# Chlorocebus sabaeus MAP7D3 MAP7 domain containing 3

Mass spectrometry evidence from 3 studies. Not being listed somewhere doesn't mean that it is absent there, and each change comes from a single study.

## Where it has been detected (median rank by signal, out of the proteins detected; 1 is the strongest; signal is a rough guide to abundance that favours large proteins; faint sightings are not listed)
- Vero E6 cells (Chlorocebus sabaeus with Severe acute respiratory syndrome coronavirus 2) [no. 1400 of 5200 (2 studies, 730 to 2000)]
- Vero E6 cells [no. 1500 of 5100 (2 studies, 1000 to 2100)]
- COS-7 cells [no. 4700 of 7900 (1 study)]